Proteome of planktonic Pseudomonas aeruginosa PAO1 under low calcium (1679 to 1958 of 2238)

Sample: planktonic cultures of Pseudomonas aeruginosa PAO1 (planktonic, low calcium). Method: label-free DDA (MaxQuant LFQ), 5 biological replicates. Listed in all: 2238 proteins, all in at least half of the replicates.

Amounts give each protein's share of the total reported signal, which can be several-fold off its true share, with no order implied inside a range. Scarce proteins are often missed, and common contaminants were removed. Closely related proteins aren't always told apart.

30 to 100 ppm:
cmoB – tRNA U34 carboxymethyltransferase
csaA – CsaA protein
PA1518 – 5-hydroxyisourate hydrolase
PA2331 – Carboxymuconolactone decarboxylase-like domain-containing protein
PA2725 – Probable chaperone
PA2990 – Probable phosphodiesterase
PA3483 – DUF4349 domain-containing protein
PA4398 – histidine kinase
pqsD – Anthraniloyl-CoA anthraniloyltransferase

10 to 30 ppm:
aguB – N-carbamoylputrescine amidohydrolase
amrZ – Transcription factor AmrZ
aotQ – Histidine/lysine/arginine/ornithine transport system permease protein HisQ
arcD – Arginine/ornithine antiporter
betI – HTH-type transcriptional regulator BetI
bglX – Periplasmic beta-glucosidase
birA – Bifunctional ligase/repressor BirA
cafA – Ribonuclease G
chpB – protein-glutamate methylesterase
clpS – ATP-dependent Clp protease adapter protein ClpS
cmoM – tRNA 5-carboxymethoxyuridine methyltransferase
codB – Cytosine permease
cpdA – Cyclic AMP (cAMP) Phosphodiesterase, CpdA
cyaB – CyaB
cysQ – 3'(2'),5'-bisphosphate nucleotidase CysQ
cysT – Sulfate transport system permease protein CysT
cysW – Sulfate transport system permease protein CysW
dauA – FAD-dependent catabolic D-arginine dehydrogenase DauA
desT – DesT
dinG – ATP-dependent DNA helicase DinG
dnaG – DNA primase
eutC – Ethanolamine ammonia-lyase small subunit
exoS – Secreted exoenzyme S
exoT – Exoenzyme T
exsA – HTH-type transcriptional regulator ExsA
flgK – Flagellar hook-associated protein 1
flgL – Flagellar hook-associated protein type 3 FlgL
flhA – Flagellar biosynthesis protein FlhA
folK – 2-amino-4-hydroxy-6-hydroxymethyldihydropteridine pyrophosphokinase
fruI – phosphoenolpyruvate--protein phosphotransferase
fumC2 – Fumarate hydratase class II 2
glpD – Glycerol-3-phosphate dehydrogenase
glpK1 – Glycerol kinase 1
glsA – Glutaminase
gph1 – Phosphoglycolate phosphatase 1
hldD – ADP-L-glycero-D-manno-heptose-6-epimerase
inh – Proteinase inhibitor
ispA – Geranyltranstransferase
ispD – 2-C-methyl-D-erythritol 4-phosphate cytidylyltransferase
ladS – histidine kinase
lasI – Acyl-homoserine-lactone synthase
lasR – Transcriptional activator protein LasR
liuB – Methylcrotonyl-CoA carboxylase, beta-subunit
liuC – 3-methylglutaconyl-CoA hydratase
liuR – Regulator of liu genes
lolD – Lipoprotein-releasing system ATP-binding protein LolD
lpxL – Lipid A biosynthesis acyltransferase
maiA – Maleylacetoacetate isomerase
mcpN – Methyl-accepting chemotaxis protein McpN
metR – HTH-type transcriptional regulator MetR
mifR – MifR
mltF – Membrane-bound lytic murein transglycosylase F
mtgA – Biosynthetic peptidoglycan transglycosylase
mutY – Adenine DNA glycosylase
mvfR – Multiple virulence factor regulator MvfR
nadB – L-aspartate oxidase
nalD – NalD
narG – nitrate reductase (quinone)
narL – Two-component response regulator NarL
narX – Sensor protein
nhaP – Na(+)/H(+) antiporter NhaP
nirF – Protein NirF
nuoL – NADH-quinone oxidoreductase subunit L
ohrR – OhrR
opdO – Pyroglutatmate porin OpdO
opmQ – Pyoverdine export outer membrane protein OpmQ
osmE – Osmotically inducible lipoprotein OsmE
PA0041 – Probable hemagglutinin
PA0066 – Gamma carbonic anhydrase family protein
PA0115 – Protein ElaA
PA0156 – Probable Resistance-Nodulation-Cell Division (RND) efflux membrane fusion protein
PA0157 – Probable Resistance-Nodulation-Cell Division (RND) efflux membrane fusion protein
PA0167 – Probable transcriptional regulator
PA0172 – HAMP domain-containing protein
PA0225 – Probable transcriptional regulator
PA0404 – Putative pre-16S rRNA nuclease
PA0418 – Uncharacterized protein
PA0436 – Probable transcriptional regulator
PA0461 – Phospholipid/glycerol acyltransferase domain-containing protein
PA0462 – Retropepsin-like aspartic endopeptidase domain-containing protein
PA0473 – Probable glutathione S-transferase
PA0487 – Probable molybdenum transport regulator
PA0547 – Probable transcriptional regulator
PA0559 – NAD(P)/FAD-dependent oxidoreductase
PA0571 – DNA mimic protein DMP19 C-terminal domain-containing protein
PA0578 – GatB/YqeY domain-containing protein
PA0583 – 2-amino-4-hydroxy-6-hydroxymethyldihydropteridine diphosphokinase
PA0715 – RNA-directed DNA polymerase
PA0793 – 2-methylaconitate cis-trans isomerase PrpF
PA0853 – Probable oxidoreductase
PA1026 – Transcription elongation factor GreAB
PA1093 – Flagellar protein FlaG
PA1103 – Flagellar assembly protein FliH
PA1123 – PA1123-like domain-containing protein
PA1193 – DNA-3-methyladenine glycosylase I
PA1204 – NAD(P)H-dependent FMN reductase PA1204
PA1225 – Probable NAD(P)H dehydrogenase
PA1244 – LasR-specific antiactivator QslA domain-containing protein
PA1305 – Uncharacterized protein
PA1335 – Probable two-component response regulator
PA1441 – Flagellar hook-length control protein-like C-terminal domain-containing protein
PA1490 – Probable transcriptional regulator
PA1516 – 2-oxo-4-hydroxy-4-carboxy-5-ureidoimidazoline decarboxylase
PA1521 – Guanine deaminase
PA1591 – DUF599 family protein
PA1624 – Uncharacterized protein PA1624
PA1639 – DUF4893 domain-containing protein
PA1829 – Aminoglycoside phosphotransferase domain-containing protein
PA1841 – YbaK/aminoacyl-tRNA synthetase-associated domain-containing protein
PA1842 – DUF469 domain-containing protein
PA1965 – Lipoprotein
PA2019 – Resistance-Nodulation-Cell Division (RND) multidrug efflux membrane fusion protein
PA2197 – Enoyl reductase (ER) domain-containing protein
PA2199 – Probable dehydrogenase
PA2201 – Uncharacterized protein
PA2265 – Gluconate dehydrogenase
PA2289 – TonB-dependent receptor
PA2301 – YbaK/aminoacyl-tRNA synthetase-associated domain-containing protein
PA2318 – (S)-ureidoglycine aminohydrolase cupin domain-containing protein
PA2332 – Probable transcriptional regulator
PA2379 – Probable oxidoreductase
PA2408 – Probable ATP-binding component of ABC transporter
PA2459 – CdiIo1
PA2528 – Probable Resistance-Nodulation-Cell Division (RND) efflux membrane fusion protein
PA2529 – TldD/PmbA family protein
PA2530 – Metalloprotease TldD/E C-terminal domain-containing protein
PA2536 – Probable phosphatidate cytidylyltransferase
PA2550 – Probable acyl-CoA dehydrogenase
PA2553 – Probable acyl-CoA thiolase
PA2592 – Putrescine/agmatine-binding protein
PA2650 – Methyltransferase type 11 domain-containing protein
PA2651 – AI-2E family transporter
PA2695 – DUF1615 domain-containing protein
PA2705 – VWA domain-containing protein
PA2728 – Uncharacterized protein
PA2793 – Lipoprotein
PA2798 – Probable two-component response regulator
PA2841 – Enoyl-CoA hydratase EchA19
PA2897 – Probable transcriptional regulator
PA2942 – Probable magnesium chelatase
PA2972 – 7-methyl-GTP pyrophosphatase
PA2988 – Lipoprotein-releasing ABC transporter permease subunit
PA3054 – Peptidase M14 domain-containing protein
PA3056 – HTH cro/C1-type domain-containing protein
PA3157 – Probable acetyltransferase
PA3213 – Mce/MlaD domain-containing protein
PA3214 – ABC-type transport auxiliary lipoprotein component domain-containing protein
PA3228 – Probable ATP-binding/permease fusion ABC transporter
PA3238 – Uncharacterized protein
PA3271 – histidine kinase
PA3277 – Probable short-chain dehydrogenase
PA3301 – Serine aminopeptidase S33 domain-containing protein
PA3312 – Probable 3-hydroxyisobutyrate dehydrogenase
PA3317 – Outer membrane lipoprotein
PA3332 – Uncharacterized PhzA/B-like protein PA3332
PA3340 – FimV N-terminal domain-containing protein
PA3413 – YebG family protein
PA3427 – Probable short-chain dehydrogenase
PA3445 – Putative aliphatic sulfonates-binding protein
PA3446 – NADPH-dependent FMN reductase-like domain-containing protein
PA3455 – Polyphosphate:AMP phosphotransferase
PA3614 – MBL fold metallo-hydrolase
PA3618 – CinA C-terminal domain-containing protein
PA3649 – Putative zinc metalloprotease PA3649
PA3690 – P-type Zn(2+) transporter
PA3712 – Tellurite resistance TerB family protein
PA3717 – Peptidyl-prolyl cis-trans isomerase
PA3730 – DUF1449 family protein
PA3756 – L,D-TPase catalytic domain-containing protein
PA3787 – M23 family metallopeptidase
PA3852 – GST N-terminal domain-containing protein
PA3865 – Probable amino acid binding protein
PA3883 – Probable short-chain dehydrogenase
PA3886 – TIGR01459 family HAD-type hydrolase
PA3895 – Probable transcriptional regulator
PA3922 – Uncharacterized protein PA3922
PA3932 – Probable transcriptional regulator
PA3949 – TIGR03862 family flavoprotein
PA3958 – Endonuclease/exonuclease/phosphatase domain-containing protein
PA3972 – Probable acyl-CoA dehydrogenase
PA4048 – TIGR02281 family clan AA aspartic protease
PA4198 – Probable AMP-binding enzyme
PA4199 – 3-methylmercaptopropionyl-CoA dehydrogenase
PA4278 – SPOR domain-containing protein
PA4318 – RDD domain-containing protein
PA4319 – Stage II sporulation protein M
PA4328 – UspA domain-containing protein
PA4340 – Lipid/polyisoprenoid-binding YceI-like domain-containing protein
PA4371 – Cytochrome c domain-containing protein
PA4381 – Probable two-component response regulator
PA4387 – Membrane protein FxsA
PA4399 – Corrinoid adenosyltransferase
PA4475 – CN hydrolase domain-containing protein
PA4476 – YhdP central domain-containing protein
PA4498 – Probable metallopeptidase
PA4502 – Probable binding protein component of ABC transporter
PA4503 – Probable permease of ABC transporter
PA4505 – ABC-type dipeptide transporter
PA4571 – Probable cytochrome c
PA4574 – UPF0114 protein PA4574
PA4579 – Uncharacterized protein
PA4583 – 3'-phosphate/5'-hydroxy nucleic acid ligase
PA4683 – Uncharacterized protein
PA4684 – Uncharacterized protein
PA4769 – Pyruvate dehydrogenase complex repressor
PA4843 – diguanylate cyclase
PA4916 – Nudix hydrolase domain-containing protein
PA4933 – Transmembrane protein
PA5006 – Serine/threonine protein kinase
PA5122 – DUF4124 domain-containing protein
PA5155 – Arginine ABC transporter permease protein ArtM
PA5159 – Multidrug resistance protein
PA5188 – Probable 3-hydroxyacyl-CoA dehydrogenase
PA5198 – Murein tetrapeptide carboxypeptidase
PA5229 – EVE domain-containing protein
PA5231 – Probable ATP-binding/permease fusion ABC transporter
PA5236 – Probable aromatic hydrocarbon reductase
PA5248 – Cytochrome c domain-containing protein
PA5281 – Probable hydrolase
PA5347 – Helicase
PA5378 – ABC-type glycine betaine transport system substrate-binding domain-containing protein
PA5423 – DUF3299 domain-containing protein
PA5428 – Probable transcriptional regulator
PA5504 – D-methionine ABC transporter membrane protein
PA5523 – Probable aminotransferase
parR – Two-component response regulator, ParR
pbpA – Peptidoglycan D,D-transpeptidase MrdA
pcrV – Type III secretion protein PcrV
pdxB – Erythronate-4-phosphate dehydrogenase
pheC – Cyclohexadienyl dehydratase
phoB – Phosphate regulon transcriptional regulatory protein PhoB
plsX – Phosphate acyltransferase
pppA – PppA
priA – Replication restart protein PriA
pslF – PslF
pslG – PslG
pstC – Membrane protein component of ABC phosphate transporter
pvdP – PvdP
pvdR – Pyoverdine export membrane fusion protein PvdR
queE – 7-carboxy-7-deazaguanine synthase
quiP – Acyl-homoserine lactone acylase QuiP
recB – RecBCD enzyme subunit RecB
recC – RecBCD enzyme subunit RecC
recD – RecBCD enzyme subunit RecD
recG – ATP-dependent DNA helicase RecG
recJ – Single-stranded-DNA-specific exonuclease RecJ
retS – histidine kinase
rhlR – HTH-type quorum-sensing regulator RhlR
rimI – [Ribosomal protein bS18]-alanine N-acetyltransferase
rimK – Probable alpha-L-glutamate ligase
rlmD – 23S rRNA (uracil(1939)-C(5))-methyltransferase RlmD
rlmG – Ribosomal RNA large subunit methyltransferase G
rlmM – Ribosomal RNA large subunit methyltransferase M
rpoS – RNA polymerase sigma factor RpoS
selA – L-seryl-tRNA(Sec) selenium transferase
spuH – Putrescine transport system permease protein PotI
ssuD – Alkanesulfonate monooxygenase
tatC – Sec-independent protein translocase protein TatC
tauD – Taurine dioxygenase
tesA – Esterase TesA
thiC – Phosphomethylpyrimidine synthase
tla3 – Type VI lipase adapter protein Tla3
trmL – tRNA (cytidine(34)-2'-O)-methyltransferase
tse4 – Toxin protein Tse4
tsi7 – Immune protein Tsi7
tssA1 – Type VI secretion system component TssA1
ubiA – 4-hydroxybenzoate octaprenyltransferase
waaA – 3-deoxy-D-manno-octulosonic acid transferase
waaP – Lipopolysaccharide core heptose(I) kinase WaaP
xcpR – Type II secretion system protein E
xcpZ – Type II secretion system protein M